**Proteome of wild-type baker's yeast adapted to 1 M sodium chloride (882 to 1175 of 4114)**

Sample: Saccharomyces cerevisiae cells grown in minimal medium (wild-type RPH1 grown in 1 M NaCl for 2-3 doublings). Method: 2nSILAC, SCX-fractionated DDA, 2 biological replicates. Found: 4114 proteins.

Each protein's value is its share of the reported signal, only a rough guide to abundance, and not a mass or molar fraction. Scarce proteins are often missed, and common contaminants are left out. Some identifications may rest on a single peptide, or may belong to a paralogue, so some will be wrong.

882. RTS1 (Serine/threonine-protein phosphatase 2A 56 kDa regulatory subunit delta isoform) — 91 ppm
883. RPC37 (DNA-directed RNA polymerase III subunit RPC5) — 90 ppm
884. TSR1 (Ribosome biogenesis protein TSR1) — 90 ppm
885. SEY1 (Protein SEY1) — 90 ppm
886. YTA12 (Mitochondrial inner membrane m-AAA protease component YTA12) — 90 ppm
887. DUR1,2 (Urea amidolyase) — 90 ppm
888. ERV46 (ER-derived vesicles protein ERV46) — 90 ppm
889. CDC28 (Cyclin-dependent kinase 1) — 89 ppm
890. TUM1 (Thiosulfate sulfurtransferase TUM1) — 89 ppm
891. HEM1 (5-aminolevulinate synthase, mitochondrial) — 89 ppm
892. GLO2 (Hydroxyacylglutathione hydrolase, cytoplasmic isozyme) — 89 ppm
893. MDN1 (Midasin) — 89 ppm
894. RIB5 (Riboflavin synthase) — 89 ppm
895. TIF35 (Eukaryotic translation initiation factor 3 subunit G) — 89 ppm
896. TCB1 (Tricalbin-1) — 88 ppm
897. AMD1 (AMP deaminase) — 88 ppm
898. CAP1 (F-actin-capping protein subunit alpha) — 88 ppm
899. SRP101 (Signal recognition particle receptor subunit alpha homolog) — 88 ppm
900. YNL115C (Uncharacterized vacuolar membrane protein YNL115C) — 88 ppm
901. GDA1 (Guanosine-diphosphatase) — 88 ppm
902. VTC2 (Vacuolar transporter chaperone complex subunit 2) — 88 ppm
903. DCP2 (m7GpppN-mRNA hydrolase) — 88 ppm
904. RPL4B (Large ribosomal subunit protein uL4B) — 87 ppm
905. PFK26 (6-phosphofructo-2-kinase 1) — 87 ppm
906. SOL1 (6-phosphogluconolactonase-like protein 1) — 87 ppm
907. PRO3 (Pyrroline-5-carboxylate reductase) — 87 ppm
908. HGH1 (Protein HGH1) — 87 ppm
909. SNF1 (Carbon catabolite-derepressing protein kinase) — 87 ppm
910. RIP1 (Cytochrome b-c1 complex subunit Rieske, mitochondrial) — 87 ppm
911. RCK2 (Serine/threonine-protein kinase RCK2) — 87 ppm
912. NMA111 (Pro-apoptotic serine protease NMA111) — 87 ppm
913. MEU1 (S-methyl-5'-thioadenosine phosphorylase) — 87 ppm
914. ERV25 (Endoplasmic reticulum vesicle protein 25) — 87 ppm
915. TIM44 (Mitochondrial import inner membrane translocase subunit TIM44) — 87 ppm
916. PMT4 (Dolichyl-phosphate-mannose--protein mannosyltransferase 4) — 87 ppm
917. SMI1 (Cell wall assembly regulator SMI1) — 86 ppm
918. CKB1 (Casein kinase II subunit beta) — 86 ppm
919. PRS1 (Ribose-phosphate pyrophosphokinase 1) — 86 ppm
920. URA6 (Uridylate kinase) — 86 ppm
921. TAF5 (SAGA complex/transcription factor TFIID complex subunit TAF5) — 86 ppm
922. RBK1 (Ribokinase) — 86 ppm
923. AGE2 (ADP-ribosylation factor GTPase-activating protein effector protein 2) — 86 ppm
924. SNU13 (13 kDa ribonucleoprotein-associated protein) — 86 ppm
925. GIN4 (Serine/threonine-protein kinase GIN4) — 85 ppm
926. TOM71 (Protein TOM71) — 85 ppm
927. IMP4 (U3 small nucleolar ribonucleoprotein protein IMP4) — 85 ppm
928. PRS5 (Ribose-phosphate pyrophosphokinase 5) — 85 ppm
929. AYR1 (NADPH-dependent 1-acyldihydroxyacetone phosphate reductase) — 85 ppm
930. CWH41 (Mannosyl-oligosaccharide glucosidase) — 85 ppm
931. CIC1 (Proteasome-interacting protein CIC1) — 84 ppm
932. TMA22 (Translation machinery-associated protein 22) — 84 ppm
933. UTP15 (U3 small nucleolar RNA-associated protein 15) — 84 ppm
934. YNL108C (Uncharacterized protein YNL108C) — 84 ppm
935. ADE17 (Bifunctional purine biosynthesis protein ADE17) — 84 ppm
936. KEL1 (Kelch repeat-containing protein 1) — 84 ppm
937. RFS1 (Protein RFS1) — 84 ppm
938. ETR1 (Enoyl-[acyl-carrier-protein] reductase, mitochondrial) — 84 ppm
939. HEM12 (Uroporphyrinogen decarboxylase) — 84 ppm
940. FSF1 (Sideroflexin FSF1) — 84 ppm
941. VNX1 (Low affinity vacuolar monovalent cation/H(+) antiporter) — 84 ppm
942. PAT1 (Deadenylation-dependent mRNA-decapping factor PAT1) — 84 ppm
943. ISW1 (ISWI chromatin-remodeling complex ATPase ISW1) — 84 ppm
944. YLR118C (Acyl-protein thioesterase 1) — 84 ppm
945. RFA1 (Replication factor A protein 1) — 84 ppm
946. UTP14 (U3 small nucleolar RNA-associated protein 14) — 83 ppm
947. RVS161 (Reduced viability upon starvation protein 161) — 83 ppm
948. HAS1 (ATP-dependent RNA helicase HAS1) — 83 ppm
949. VMA4 (V-type proton ATPase subunit E) — 83 ppm
950. AIM2 (Protein AIM2) — 83 ppm
951. ASM4 (Nucleoporin ASM4) — 83 ppm
952. SUI1 (Eukaryotic translation initiation factor eIF-1) — 83 ppm
953. SUR2 (Sphingolipid C4-hydroxylase SUR2) — 83 ppm
954. TRM7 (tRNA (cytidine(32)/guanosine(34)-2'-O)-methyltransferase) — 83 ppm
955. SUB1 (RNA polymerase II transcriptional coactivator SUB1) — 83 ppm
956. GLC8 (Protein GLC8) — 82 ppm
957. SEC18 (Vesicular-fusion protein SEC18) — 82 ppm
958. NFS1 (Cysteine desulfurase, mitochondrial) — 82 ppm
959. CRM1 (Exportin-1) — 82 ppm
960. FET3 (Iron transport multicopper oxidase FET3) — 82 ppm
961. ARC19 (Actin-related protein 2/3 complex subunit 4) — 82 ppm
962. PPX1 (Polyphosphatase) — 82 ppm
963. COX5A (Cytochrome c oxidase subunit 5A, mitochondrial) — 82 ppm
964. REG1 (Resistance to glucose repression protein 1) — 82 ppm
965. RPN5 (26S proteasome regulatory subunit RPN5) — 82 ppm
966. SXM1 (Importin beta SMX1) — 81 ppm
967. ICP55 (Intermediate cleaving peptidase 55) — 81 ppm
968. ITR1 (Myo-inositol transporter 1) — 81 ppm
969. MTD1 (Methylenetetrahydrofolate dehydrogenase [NAD(+)]) — 81 ppm
970. ARC40 (Actin-related protein 2/3 complex subunit 1) — 80 ppm
971. PET10 (Protein PET10) — 80 ppm
972. ECM14 (Inactive metallocarboxypeptidase ECM14) — 79 ppm
973. SWH1 (Oxysterol-binding protein homolog 1) — 79 ppm
974. GRH1 (GRASP65 homolog protein 1) — 79 ppm
975. STF1 (F(1)-ATPase inhibitor STF1, mitochondrial) — 79 ppm
976. RIA1 (Ribosome assembly protein 1) — 79 ppm
977. QCR7 (Cytochrome b-c1 complex subunit 7, mitochondrial) — 79 ppm
978. ATP18 (ATP synthase subunit J, mitochondrial) — 79 ppm
979. YGL242C (Ankyrin repeat-containing protein YGL242C) — 78 ppm
980. CHS5 (Chitin biosynthesis protein CHS5) — 78 ppm
981. NAP1 (Nucleosome assembly protein) — 78 ppm
982. RPB8 (DNA-directed RNA polymerases I, II, and III subunit RPABC3) — 78 ppm
983. CEX1 (Cytoplasmic export protein 1) — 78 ppm
984. EBP2 (rRNA-processing protein EBP2) — 78 ppm
985. SUI3 (Eukaryotic translation initiation factor 2 subunit beta) — 78 ppm
986. ELP4 (Elongator complex protein 4) — 78 ppm
987. ATG42 (Vacuolar serine-type carboxypeptidase ATG42) — 78 ppm
988. YML079W (Uncharacterized protein YML079W) — 78 ppm
989. NIP7 (60S ribosome subunit biogenesis protein NIP7) — 78 ppm
990. RPA49 (DNA-directed RNA polymerase I subunit RPA49) — 78 ppm
991. GPX2 (Glutathione peroxidase-like peroxiredoxin 2) — 77 ppm
992. ATP17 (ATP synthase subunit f, mitochondrial) — 77 ppm
993. STH1 (Nuclear protein STH1/NPS1) — 77 ppm
994. NUP100 (Nucleoporin NUP100/NSP100) — 77 ppm
995. LAP3 (Cysteine proteinase 1, mitochondrial) — 77 ppm
996. MSS51 (Protein MSS51, mitochondrial) — 77 ppm
997. SKP1 (Suppressor of kinetochore protein 1) — 77 ppm
998. GDH2 (NAD-specific glutamate dehydrogenase) — 77 ppm
999. THR1 (Homoserine kinase) — 77 ppm
1000. PPT1 (Serine/threonine-protein phosphatase T) — 77 ppm
1001. VRG4 (GDP-mannose transporter 1) — 77 ppm
1002. MYO3 (Myosin-3) — 76 ppm
1003. PGC1 (Phosphatidylglycerol phospholipase C) — 76 ppm
1004. TY2B-LR1 (Transposon Ty2-LR1 Gag-Pol polyprotein) — 76 ppm
1005. RIX7 (Ribosome biogenesis ATPase RIX7) — 76 ppm
1006. PST2 (Protoplast secreted protein 2) — 76 ppm
1007. NDI1 (Rotenone-insensitive NADH-ubiquinone oxidoreductase, mitochondrial) — 76 ppm
1008. LAS17 (Proline-rich protein LAS17) — 76 ppm
1009. PAF1 (RNA polymerase II-associated protein 1) — 76 ppm
1010. YMR027W (Damage-control phosphatase YMR027W) — 76 ppm
1011. NIC96 (Nucleoporin NIC96) — 75 ppm
1012. BMS1 (Ribosome biogenesis protein BMS1) — 75 ppm
1013. MDY2 (Ubiquitin-like protein MDY2) — 75 ppm
1014. GCD14 (tRNA (adenine(58)-N(1))-methyltransferase catalytic subunit TRM61) — 75 ppm
1015. HMT1 (Protein arginine N-methyltransferase 1) — 75 ppm
1016. AIM45 (Probable electron transfer flavoprotein subunit alpha, mitochondrial) — 74 ppm
1017. BNA5 (Kynureninase) — 74 ppm
1018. SIP5 (Protein SIP5) — 74 ppm
1019. YSC84 (Protein YSC84) — 74 ppm
1020. EMP24 (Endosomal protein P24B) — 74 ppm
1021. PRD1 (Saccharolysin) — 74 ppm
1022. GGA1 (ADP-ribosylation factor-binding protein GGA1) — 73 ppm
1023. CUE5 (Ubiquitin-binding protein CUE5) — 73 ppm
1024. BEM2 (GTPase-activating protein BEM2/IPL2) — 73 ppm
1025. FMP52 (Protein FMP52, mitochondrial) — 73 ppm
1026. GIP3 (GLC7-interacting protein 3) — 72 ppm
1027. ATG33 (Autophagy-related protein 33) — 72 ppm
1028. RSC4 (Chromatin structure-remodeling complex subunit RSC4) — 71 ppm
1029. YTM1 (Ribosome biogenesis protein YTM1) — 71 ppm
1030. CYR1 (Adenylate cyclase) — 71 ppm
1031. GRX1 (Glutaredoxin-1) — 71 ppm
1032. NTE1 (Lysophospholipase NTE1) — 71 ppm
1033. RTT10 (tRNA (34-2'-O)-methyltransferase regulator RTT10) — 71 ppm
1034. CHD1 (Chromo domain-containing protein 1) — 71 ppm
1035. WHI3 (Protein WHI3) — 70 ppm
1036. SEH1 (Nucleoporin SEH1) — 70 ppm
1037. AAP1 (Alanine/arginine aminopeptidase) — 70 ppm
1038. YBT1 (ATP-dependent bile acid permease) — 70 ppm
1039. NNT1 (Protein N-terminal and lysine N-methyltransferase EFM7) — 70 ppm
1040. IES2 (Ino eighty subunit 2) — 70 ppm
1041. DOP1 (Protein DOP1) — 70 ppm
1042. DLD2 (D-2-hydroxyglutarate--pyruvate transhydrogenase DLD2) — 70 ppm
1043. YBR056W (Uncharacterized glycosyl hydrolase YBR056W) — 70 ppm
1044. TIF6 (Eukaryotic translation initiation factor 6) — 70 ppm
1045. PRE3 (Proteasome subunit beta type-1) — 69 ppm
1046. INP53 (Polyphosphatidylinositol phosphatase INP53) — 69 ppm
1047. BRE1 (E3 ubiquitin-protein ligase BRE1) — 69 ppm
1048. TCO89 (Target of rapamycin complex 1 subunit TCO89) — 69 ppm
1049. LSM4 (LSM complex subunit LSM4) — 69 ppm
1050. YOR131C (Uncharacterized hydrolase YOR131C) — 69 ppm
1051. RFC4 (Replication factor C subunit 4) — 69 ppm
1052. TPK1 (cAMP-dependent protein kinase type 1) — 69 ppm
1053. MNN10 (Probable alpha-1,6-mannosyltransferase MNN10) — 68 ppm
1054. DIM1 (Dimethyladenosine transferase) — 68 ppm
1055. SVL3 (Styryl dye vacuolar localization protein 3) — 68 ppm
1056. YET1 (Endoplasmic reticulum transmembrane protein 1) — 68 ppm
1057. ERB1 (Ribosome biogenesis protein ERB1) — 68 ppm
1058. SNQ2 (Protein SNQ2) — 68 ppm
1059. ZPR1 (Zinc finger chaperone ZPR1) — 68 ppm
1060. ENT1 (Epsin-1) — 68 ppm
1061. GET4 (Golgi to ER traffic protein 4) — 68 ppm
1062. TPM2 (Tropomyosin-2) — 67 ppm
1063. ISU1 (Iron sulfur cluster assembly protein 1, mitochondrial) — 67 ppm
1064. SAM4 (Homocysteine S-methyltransferase 2) — 67 ppm
1065. GRX7 (Monothiol glutaredoxin-7) — 67 ppm
1066. CCR4 (CCR4-Not complex 3'-5'-exoribonuclease subunit Ccr4) — 67 ppm
1067. PRE2 (Proteasome subunit beta type-5) — 66 ppm
1068. COX6 (Cytochrome c oxidase subunit 6, mitochondrial) — 66 ppm
1069. PUP3 (Proteasome subunit beta type-3) — 66 ppm
1070. BUD14 (Bud site selection protein 14) — 66 ppm
1071. IFA38 (Very-long-chain 3-oxoacyl-CoA reductase) — 66 ppm
1072. MNN2 (Alpha-1,2-mannosyltransferase MNN2) — 66 ppm
1073. TAF4 (Transcription initiation factor TFIID subunit 4) — 66 ppm
1074. INH1 (F(1)-ATPase inhibitor IF(1), mitochondrial) — 66 ppm
1075. RAS1 (Ras-like protein 1) — 66 ppm
1076. SDS22 (Protein phosphatase 1 regulatory subunit SDS22) — 66 ppm
1077. ADE1 (Phosphoribosylaminoimidazole-succinocarboxamide synthase) — 66 ppm
1078. TGL1 (Sterol esterase TGL1) — 65 ppm
1079. RNQ1 ([PIN+] prion protein RNQ1) — 65 ppm
1080. KTR1 (Alpha-1,2 mannosyltransferase KTR1) — 65 ppm
1081. PSH1 (RING finger protein PSH1) — 65 ppm
1082. SMC1 (Structural maintenance of chromosomes protein 1) — 65 ppm
1083. LST8 (Target of rapamycin complex subunit LST8) — 65 ppm
1084. PSD1 (Phosphatidylserine decarboxylase proenzyme 1, mitochondrial) — 65 ppm
1085. MNN5 (Alpha-1,2-mannosyltransferase MNN5) — 64 ppm
1086. EXP1 (ER export of PMA1 protein 1) — 64 ppm
1087. CBC2 (Nuclear cap-binding protein subunit 2) — 64 ppm
1088. RAT1 (5'-3' exoribonuclease 2) — 64 ppm
1089. EMP47 (Protein EMP47) — 64 ppm
1090. KRR1 (KRR1 small subunit processome component) — 64 ppm
1091. YHR097C (Uncharacterized protein YHR097C) — 64 ppm
1092. HEM2 (Delta-aminolevulinic acid dehydratase) — 64 ppm
1093. CBF1 (Centromere-binding protein 1) — 63 ppm
1094. KAP95 (Importin subunit beta-1) — 63 ppm
1095. YGP1 (Protein YGP1) — 63 ppm
1096. FSH3 (Family of serine hydrolases 3) — 63 ppm
1097. EFM5 (Protein-lysine N-methyltransferase EFM5) — 63 ppm
1098. TIM11 (ATP synthase subunit e, mitochondrial) — 63 ppm
1099. TUB3 (Tubulin alpha-3 chain) — 63 ppm
1100. MRPS35 (Small ribosomal subunit protein mS45) — 63 ppm
1101. ENT5 (Epsin-5) — 63 ppm
1102. FMP45 (SUR7 family protein FMP45) — 63 ppm
1103. MAK5 (ATP-dependent RNA helicase MAK5) — 63 ppm
1104. POM152 (Nucleoporin POM152) — 62 ppm
1105. UBX5 (UBX domain-containing protein 5) — 62 ppm
1106. DBP3 (ATP-dependent RNA helicase DBP3) — 62 ppm
1107. ERG8 (Phosphomevalonate kinase) — 62 ppm
1108. LCB2 (Serine palmitoyltransferase 2) — 62 ppm
1109. MTR4 (ATP-dependent RNA helicase DOB1) — 62 ppm
1110. NRD1 (Protein NRD1) — 62 ppm
1111. DOT6 (Transcriptional regulatory protein DOT6) — 62 ppm
1112. ASP1 (L-asparaginase 1) — 62 ppm
1113. UBP15 (Ubiquitin carboxyl-terminal hydrolase 15) — 62 ppm
1114. ENP2 (Ribosome biogenesis protein ENP2) — 62 ppm
1115. KGD2 (Dihydrolipoyllysine-residue succinyltransferase component of 2-oxoglutarate dehydrogenase complex, mitochondrial) — 62 ppm
1116. PLB1 (Lysophospholipase 1) — 62 ppm
1117. NOG2 (Nucleolar GTP-binding protein 2) — 62 ppm
1118. NUP1 (Nucleoporin NUP1) — 61 ppm
1119. NHP6B (Non-histone chromosomal protein 6B) — 61 ppm
1120. HMG2 (3-hydroxy-3-methylglutaryl-coenzyme A reductase 2) — 61 ppm
1121. RSM24 (Small ribosomal subunit protein mS35) — 61 ppm
1122. HOC1 (Putative glycosyltransferase HOC1) — 61 ppm
1123. HMG1 (3-hydroxy-3-methylglutaryl-coenzyme A reductase 1) — 61 ppm
1124. MDM38 (Mitochondrial distribution and morphology protein 38) — 60 ppm
1125. GCN3 (Translation initiation factor eIF2B subunit alpha) — 60 ppm
1126. YGR210C (Uncharacterized GTP-binding protein YGR210C) — 60 ppm
1127. UNG1 (Uracil-DNA glycosylase) — 60 ppm
1128. RAD51 (DNA repair protein RAD51) — 60 ppm
1129. HEL2 (E3 ubiquitin-protein ligase HEL2) — 60 ppm
1130. TAF14 (Transcription initiation factor TFIID subunit 14) — 59 ppm
1131. YTA7 (ATPase histone chaperone YTA7) — 59 ppm
1132. REP2 (Partitioning protein REP2) — 59 ppm
1133. NOT5 (General negative regulator of transcription subunit 5) — 59 ppm
1134. SCD6 (Protein SCD6) — 59 ppm
1135. TRM5 (tRNA (guanine(37)-N(1))-methyltransferase) — 59 ppm
1136. NUG1 (Nuclear GTP-binding protein NUG1) — 59 ppm
1137. BLM10 (Proteasome activator BLM10) — 59 ppm
1138. MRP51 (Small ribosomal subunit protein bS1m) — 59 ppm
1139. YKR070W (Mitochondrial hydrolase YKR070W) — 59 ppm
1140. KEL3 (Kelch repeat-containing protein 3) — 59 ppm
1141. RRB1 (Ribosome assembly protein RRB1) — 59 ppm
1142. HEK2 (Heterogeneous nuclear rnp K-like protein 2) — 59 ppm
1143. MDM20 (N-terminal acetyltransferase B complex subunit MDM20) — 59 ppm
1144. SDS24 (Protein SDS24) — 59 ppm
1145. PHO13 (4-nitrophenylphosphatase) — 58 ppm
1146. GSH2 (Glutathione synthetase GSH2) — 58 ppm
1147. SKI8 (Antiviral protein SKI8) — 58 ppm
1148. LYS4 (Homoaconitase, mitochondrial) — 58 ppm
1149. MRN1 (RNA-binding protein MRN1) — 58 ppm
1150. VPS21 (Vacuolar protein sorting-associated protein 21) — 58 ppm
1151. HST2 (NAD-dependent protein deacetylase HST2) — 58 ppm
1152. NVJ2 (Nucleus-vacuole junction protein 2) — 58 ppm
1153. PUP1 (Proteasome subunit beta type-2) — 58 ppm
1154. SML1 (Ribonucleotide reductase inhibitor protein SML1) — 58 ppm
1155. SFB2 (SED5-binding protein 2) — 58 ppm
1156. EUG1 (Protein disulfide-isomerase EUG1) — 58 ppm
1157. CWP1 (Cell wall protein CWP1) — 57 ppm
1158. ESF1 (Pre-rRNA-processing protein ESF1) — 57 ppm
1159. NUP57 (Nucleoporin NUP57) — 57 ppm
1160. URB2 (Nucleolar pre-ribosomal-associated protein 2) — 57 ppm
1161. YMR090W (UPF0659 protein YMR090W) — 57 ppm
1162. LSG1 (Large subunit GTPase 1) — 57 ppm
1163. YPT52 (GTP-binding protein YPT52) — 57 ppm
1164. GCV1 (Aminomethyltransferase, mitochondrial) — 57 ppm
1165. SEC17 (Alpha-soluble NSF attachment protein) — 57 ppm
1166. DUN1 (DNA damage response protein kinase DUN1) — 57 ppm
1167. NUP116 (Nucleoporin NUP116/NSP116) — 56 ppm
1168. AVL9 (Late secretory pathway protein AVL9) — 56 ppm
1169. SHS1 (Seventh homolog of septin 1) — 56 ppm
1170. RPC10 (DNA-directed RNA polymerases I, II, and III subunit RPABC4) — 56 ppm
1171. PPZ1 (Serine/threonine-protein phosphatase PP-Z1) — 56 ppm
1172. VCX1 (Vacuolar calcium ion transporter) — 56 ppm
1173. YIL108W (Putative zinc metalloproteinase YIL108W) — 56 ppm
1174. ARP5 (Actin-related protein 5) — 56 ppm
1175. PHO91 (Low-affinity phosphate transporter PHO91) — 56 ppm